== COL2A1 (Collagen type II alpha 1 chain), Sus scrofa ==

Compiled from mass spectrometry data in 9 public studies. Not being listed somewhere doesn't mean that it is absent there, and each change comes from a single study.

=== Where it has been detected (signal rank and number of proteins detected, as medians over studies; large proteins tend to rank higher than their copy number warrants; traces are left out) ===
- articular cartilage  no. 1 of 520 (1 study)
- cartilage  no. 1 of 54 (1 study)
- granulosa cells  no. 400 of 3100 (1 study)
- small intestine submucosa  no. 600 of 1300 (1 study)
- anterior pituitary cells  no. 1900 of 6400 (1 study)
- longissimus dorsi muscle  no. 2000 of 5100 (1 study)
- proximal colon  no. 2100 of 3500 (1 study)
- liver  no. 3300 of 5600 (1 study)

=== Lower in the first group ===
- 240 days vs 60 days of age, in backfat of Ningxiang barrow pigs: 2.5-fold (n=3)